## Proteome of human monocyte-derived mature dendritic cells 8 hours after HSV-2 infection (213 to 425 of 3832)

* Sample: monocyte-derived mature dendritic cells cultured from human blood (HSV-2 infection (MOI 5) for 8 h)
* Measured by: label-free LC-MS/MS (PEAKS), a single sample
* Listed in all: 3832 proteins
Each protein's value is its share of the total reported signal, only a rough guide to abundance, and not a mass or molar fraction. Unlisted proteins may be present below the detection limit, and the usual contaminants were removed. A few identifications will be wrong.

| rank | gene | accession | matched species | share (%) |
| --- | --- | --- | --- | --- |
| 213 | DLD | P09622 | Homo sapiens | 0.08 |
| 214 | BASP1 | P80723 | Homo sapiens | 0.08 |
| 215 | GANAB | F5H6X6 | Homo sapiens | 0.08 |
| 216 | TUFM | P49411 | Homo sapiens | 0.079 |
| 217 | CYB5R3 | P00387 | Homo sapiens | 0.078 |
| 218 | PEA15 | Q15121 | Homo sapiens | 0.078 |
| 219 | GNB1 | P62873 | Homo sapiens | 0.078 |
| 220 | ACAT2 | Q9BWD1 | Homo sapiens | 0.078 |
| 221 | SET | Q01105 | Homo sapiens | 0.077 |
| 222 | ANXA11 | P50995 | Homo sapiens | 0.077 |
| 223 | HLA-DPA1 | P20036 | Homo sapiens | 0.077 |
| 224 | ICAM1 | P05362 | Homo sapiens | 0.076 |
| 225 | EIF4A1 | P60842 | Homo sapiens | 0.076 |
| 226 | COMT | P21964 | Homo sapiens | 0.076 |
| 227 | UL54 | P10238 | Human herpesvirus 1 | 0.075 |
| 228 | RAC1 | P63000 | Homo sapiens | 0.075 |
| 229 | RHOG | P84095 | Homo sapiens | 0.075 |
| 230 | DBP | P04296 | Human herpesvirus 1 | 0.075 |
| 231 | LAMP3 | Q9UQV4 | Homo sapiens | 0.075 |
| 232 | MTPN | P58546 | Homo sapiens | 0.075 |
| 233 | PLIN3 | O60664 | Homo sapiens | 0.074 |
| 234 | COPZ1 | F8VVA7 | Homo sapiens | 0.072 |
| 235 | CD274 | Q9NZQ7 | Homo sapiens | 0.072 |
| 236 | RAB5C | P51148 | Homo sapiens | 0.072 |
| 237 | JPT1 | Q9UK76 | Homo sapiens | 0.071 |
| 238 | SEPTIN7 | Q16181 | Homo sapiens | 0.07 |
| 239 | COX5B | P10606 | Homo sapiens | 0.07 |
| 240 | HCLS1 | P14317 | Homo sapiens | 0.07 |
| 241 | HNRNPAB | D6R9P3 | Homo sapiens | 0.069 |
| 242 | ST13 | P50502 | Homo sapiens | 0.068 |
| 243 | GLUD1 | P00367 | Homo sapiens | 0.068 |
| 244 | TUBA1C | Q9BQE3 | Homo sapiens | 0.068 |
| 245 | H4C1 | P62805 | Homo sapiens | 0.068 |
| 246 | COX6B1 | P14854 | Homo sapiens | 0.068 |
| 247 | NCL | P19338 | Homo sapiens | 0.068 |
| 248 | WAS | P42768 | Homo sapiens | 0.067 |
| 249 | ATP6V1B2 | P21281 | Homo sapiens | 0.067 |
| 250 | CAPNS1 | P04632 | Homo sapiens | 0.067 |
| 251 | RPS2 | P15880 | Homo sapiens | 0.066 |
| 252 | RPL18 | G3V203 | Homo sapiens | 0.066 |
| 253 | PTPN6 | P29350 | Homo sapiens | 0.066 |
| 254 | ACAA2 | P42765 | Homo sapiens | 0.066 |
| 255 | HSPB1 | P04792 | Homo sapiens | 0.065 |
| 256 | GSR | P00390 | Homo sapiens | 0.065 |
| 257 | HNRNPM | P52272 | Homo sapiens | 0.065 |
| 258 | SUB1 | P53999 | Homo sapiens | 0.065 |
| 259 | CCT2 | P78371 | Homo sapiens | 0.065 |
| 260 | UL12 | P04294 | Human herpesvirus 1 | 0.065 |
| 261 | NAMPT | P43490 | Homo sapiens | 0.065 |
| 262 | NPC2 | P61916 | Homo sapiens | 0.065 |
| 263 | DBNL | Q9UJU6 | Homo sapiens | 0.064 |
| 264 | PPP1CA | P62136 | Homo sapiens | 0.064 |
| 265 | PSMA5 | P28066 | Homo sapiens | 0.064 |
| 266 | PSMA6 | P60900 | Homo sapiens | 0.063 |
| 267 | SFPQ | P23246 | Homo sapiens | 0.062 |
| 268 | IQGAP1 | A0A0J9YXZ5 | Homo sapiens | 0.062 |
| 269 | NACA | E9PAV3 | Homo sapiens | 0.061 |
| 270 | TAP1 | Q03518 | Homo sapiens | 0.061 |
| 271 | PSMB1 | P20618 | Homo sapiens | 0.061 |
| 272 | KYNU | Q16719 | Homo sapiens | 0.061 |
| 273 | ATP5PO | P48047 | Homo sapiens | 0.061 |
| 274 | VASP | P50552 | Homo sapiens | 0.061 |
| 275 | PFKP | Q01813 | Homo sapiens | 0.06 |
| 276 | GSTK1 | Q9Y2Q3 | Homo sapiens | 0.06 |
| 277 | LY75 | O60449 | Homo sapiens | 0.06 |
| 278 | PSMA2 | A0A024RA52 | Homo sapiens | 0.06 |
| 279 | FDPS | P14324 | Homo sapiens | 0.06 |
| 280 | ACO2 | Q99798 | Homo sapiens | 0.06 |
| 281 | RPL7A | P62424 | Homo sapiens | 0.06 |
| 282 | NUTF2 | P61970 | Homo sapiens | 0.06 |
| 283 | RPL23A | P62750 | Homo sapiens | 0.06 |
| 284 | CNPY3 | Q9BT09 | Homo sapiens | 0.059 |
| 285 | RHOA | P61586 | Homo sapiens | 0.058 |
| 286 | MNDA | P41218 | Homo sapiens | 0.058 |
| 287 | RPL17 | A0A087WXM6 | Homo sapiens | 0.058 |
| 288 | RPL13 | P26373 | Homo sapiens | 0.058 |
| 289 | PTPN1 | P18031 | Homo sapiens | 0.058 |
| 290 | GPX1 | A0A087WUQ6 | Homo sapiens | 0.058 |
| 291 | ILF3 | Q12906 | Homo sapiens | 0.058 |
| 292 | PPP2R1A | P30153 | Homo sapiens | 0.057 |
| 293 | SERPINB9 | P50453 | Homo sapiens | 0.057 |
| 294 | RPL10A | P62906 | Homo sapiens | 0.057 |
| 295 | IL4I1 | Q96RQ9 | Homo sapiens | 0.057 |
| 296 | BLVRA | P53004 | Homo sapiens | 0.057 |
| 297 | YWHAH | Q04917 | Homo sapiens | 0.057 |
| 298 | CNDP2 | Q96KP4 | Homo sapiens | 0.057 |
| 299 | SQSTM1 | Q13501 | Homo sapiens | 0.057 |
| 300 | CAPZA2 | P47755 | Homo sapiens | 0.057 |
| 301 | CORO1B | Q9BR76 | Homo sapiens | 0.057 |
| 302 | XRCC6 | P12956 | Homo sapiens | 0.056 |
| 303 | HSPA4 | P34932 | Homo sapiens | 0.056 |
| 304 | MIF | P14174 | Homo sapiens | 0.056 |
| 305 | gB | P10211 | Human herpesvirus 1 | 0.056 |
| 306 | RIR2 | P10224 | Human herpesvirus 1 | 0.056 |
| 307 | LACTB | P83111 | Homo sapiens | 0.056 |
| 308 | UBE2L3 | P68036 | Homo sapiens | 0.056 |
| 309 | LPXN | O60711 | Homo sapiens | 0.056 |
| 310 | ATP5PD | O75947 | Homo sapiens | 0.055 |
| 311 | VCL | Q5JQ13 | Homo sapiens | 0.055 |
| 312 | SH3BGRL | O75368 | Homo sapiens | 0.055 |
| 313 | PALLD | Q8WX93 | Homo sapiens | 0.055 |
| 314 | RPS28 | P62857 | Homo sapiens | 0.055 |
| 315 | M6PR | P20645 | Homo sapiens | 0.055 |
| 316 | RPL4 | P36578 | Homo sapiens | 0.054 |
| 317 | NDUFAB1 | O14561 | Homo sapiens | 0.054 |
| 318 | ANXA7 | P20073 | Homo sapiens | 0.054 |
| 319 | LRRFIP1 | Q32MZ4 | Homo sapiens | 0.054 |
| 320 | RPL7 | P18124 | Homo sapiens | 0.054 |
| 321 | NMES1 | Q9C002 | Homo sapiens | 0.054 |
| 322 | IL1RN | P18510 | Homo sapiens | 0.054 |
| 323 | TPP1 | O14773 | Homo sapiens | 0.054 |
| 324 | C1QBP | Q07021 | Homo sapiens | 0.053 |
| 325 | RAB8B | Q92930 | Homo sapiens | 0.053 |
| 326 | UBE2D2 | D6RFM0 | Homo sapiens | 0.053 |
| 327 | PRDX5 | P30044 | Homo sapiens | 0.053 |
| 328 | EHD4 | Q9H223 | Homo sapiens | 0.053 |
| 329 | VPS35 | Q96QK1 | Homo sapiens | 0.053 |
| 330 | MAOA | P21397 | Homo sapiens | 0.053 |
| 331 | ECHS1 | P30084 | Homo sapiens | 0.052 |
| 332 | HMGCS1 | Q01581 | Homo sapiens | 0.052 |
| 333 | PAFAH1B2 | P68402 | Homo sapiens | 0.052 |
| 334 | DECR1 | Q16698 | Homo sapiens | 0.052 |
| 335 | RNPEP | Q9H4A4 | Homo sapiens | 0.052 |
| 336 | PSMA4 | P25789 | Homo sapiens | 0.052 |
| 337 | PSMA1 | P25786 | Homo sapiens | 0.052 |
| 338 | BCAP31 | P51572 | Homo sapiens | 0.052 |
| 339 | HNRNPK | P61978 | Homo sapiens | 0.051 |
| 340 | CD40 | P25942 | Homo sapiens | 0.051 |
| 341 | RPL11 | P62913 | Homo sapiens | 0.051 |
| 342 | CES1 | P23141 | Homo sapiens | 0.051 |
| 343 | IDH2 | P48735 | Homo sapiens | 0.051 |
| 344 | EIF4H | Q15056 | Homo sapiens | 0.051 |
| 345 | PSMD11 | O00231 | Homo sapiens | 0.051 |
| 346 | MANF | P55145 | Homo sapiens | 0.051 |
| 347 | OSTF1 | Q92882 | Homo sapiens | 0.05 |
| 348 | FH | P07954 | Homo sapiens | 0.05 |
| 349 | H6PD | O95479 | Homo sapiens | 0.05 |
| 350 | CYRIA | Q9H0Q0 | Homo sapiens | 0.05 |
| 351 | ALDH1A2 | O94788 | Homo sapiens | 0.05 |
| 352 | EZR | E7EQR4 | Homo sapiens | 0.05 |
| 353 | ILF2 | Q12905 | Homo sapiens | 0.05 |
| 354 | PYCARD | Q9ULZ3 | Homo sapiens | 0.049 |
| 355 | XRCC5 | P13010 | Homo sapiens | 0.049 |
| 356 | EEF1B2 | P24534 | Homo sapiens | 0.049 |
| 357 | NFKB1 | P19838 | Homo sapiens | 0.049 |
| 358 | RPS11 | P62280 | Homo sapiens | 0.049 |
| 359 | HADHA | P40939 | Homo sapiens | 0.049 |
| 360 | HK3 | P52790 | Homo sapiens | 0.049 |
| 361 | MGLL | A0A0C4DFN3 | Homo sapiens | 0.048 |
| 362 | HSPH1 | Q92598 | Homo sapiens | 0.048 |
| 363 | TPT1 | P13693 | Homo sapiens | 0.048 |
| 364 | DYNC1H1 | Q14204 | Homo sapiens | 0.048 |
| 365 | RPL12 | P30050 | Homo sapiens | 0.048 |
| 366 | RPS3A | P61247 | Homo sapiens | 0.048 |
| 367 | TMED10 | P49755 | Homo sapiens | 0.048 |
| 368 | CA2 | P00918 | Homo sapiens | 0.048 |
| 369 | COPA | P53621 | Homo sapiens | 0.047 |
| 370 | PPA1 | Q15181 | Homo sapiens | 0.047 |
| 371 | DDOST | A0A0C4DGS1 | Homo sapiens | 0.047 |
| 372 | COPG1 | Q9Y678 | Homo sapiens | 0.047 |
| 373 | EVL | Q9UI08 | Homo sapiens | 0.047 |
| 374 | PSMA3 | P25788 | Homo sapiens | 0.047 |
| 375 | IAH1 | Q2TAA2 | Homo sapiens | 0.047 |
| 376 | SRSF1 | Q07955 | Homo sapiens | 0.047 |
| 377 | RPL5 | P46777 | Homo sapiens | 0.047 |
| 378 | MYDGF | Q969H8 | Homo sapiens | 0.047 |
| 379 | NCCRP1 | Q6ZVX7 | Homo sapiens | 0.047 |
| 380 | RPS4X | P62701 | Homo sapiens | 0.047 |
| 381 | PNP | P00491 | Homo sapiens | 0.047 |
| 382 | LMNB1 | E9PBF6 | Homo sapiens | 0.046 |
| 383 | APRT | P07741 | Homo sapiens | 0.046 |
| 384 | NANS | Q9NR45 | Homo sapiens | 0.046 |
| 385 | NME1-NME2 | Q32Q12 | Homo sapiens | 0.046 |
| 386 | ACLY | P53396 | Homo sapiens | 0.046 |
| 387 | SRSF3 | A0A087X2D0 | Homo sapiens | 0.046 |
| 388 | CCT6A | P40227 | Homo sapiens | 0.046 |
| 389 | SEPTIN2 | Q15019 | Homo sapiens | 0.046 |
| 390 | RPS24 | P62847 | Homo sapiens | 0.046 |
| 391 | RAB1A | P62820 | Homo sapiens | 0.046 |
| 392 | LMAN2 | Q12907 | Homo sapiens | 0.046 |
| 393 | CD9 | A6NNI4 | Homo sapiens | 0.046 |
| 394 | CLIC4 | Q9Y696 | Homo sapiens | 0.046 |
| 395 | HNRNPH1 | G8JLB6 | Homo sapiens | 0.045 |
| 396 | APEX1 | P27695 | Homo sapiens | 0.045 |
| 397 | UGP2 | A0A087WYS1 | Homo sapiens | 0.045 |
| 398 | PSMB4 | P28070 | Homo sapiens | 0.045 |
| 399 | RFTN1 | Q14699 | Homo sapiens | 0.045 |
| 400 | ARL8B | Q9NVJ2 | Homo sapiens | 0.045 |
| 401 | PABPC1 | A0A087WTT1 | Homo sapiens | 0.045 |
| 402 | RAB14 | P61106 | Homo sapiens | 0.045 |
| 403 | RPS25 | P62851 | Homo sapiens | 0.045 |
| 404 | FYCO1 | Q9BQS8 | Homo sapiens | 0.045 |
| 405 | ATP5PB | P24539 | Homo sapiens | 0.045 |
| 406 | MYO1G | B0I1T2 | Homo sapiens | 0.044 |
| 407 | ATL3 | Q6DD88 | Homo sapiens | 0.044 |
| 408 | SNRPD3 | P62318 | Homo sapiens | 0.044 |
| 409 | GDI1 | P31150 | Homo sapiens | 0.044 |
| 410 | SEC22B | O75396 | Homo sapiens | 0.044 |
| 411 | TRIP10 | Q15642 | Homo sapiens | 0.044 |
| 412 | ANP32B | Q92688 | Homo sapiens | 0.044 |
| 413 | RBM3 | P98179 | Homo sapiens | 0.044 |
| 414 | OTUB1 | Q96FW1 | Homo sapiens | 0.044 |
| 415 | NECAP2 | Q9NVZ3 | Homo sapiens | 0.044 |
| 416 | ANPEP | P15144 | Homo sapiens | 0.044 |
| 417 | APMAP | Q9HDC9 | Homo sapiens | 0.044 |
| 418 | MACROH2A1 | O75367 | Homo sapiens | 0.043 |
| 419 | ADPGK | Q9BRR6 | Homo sapiens | 0.043 |
| 420 | ESYT1 | Q9BSJ8 | Homo sapiens | 0.043 |
| 421 | PSMB8 | P28062 | Homo sapiens | 0.043 |
| 422 | CCT8 | P50990 | Homo sapiens | 0.043 |
| 423 | TCP1 | P17987 | Homo sapiens | 0.043 |
| 424 | ARHGAP1 | Q07960 | Homo sapiens | 0.043 |
| 425 | MAPRE1 | Q15691 | Homo sapiens | 0.042 |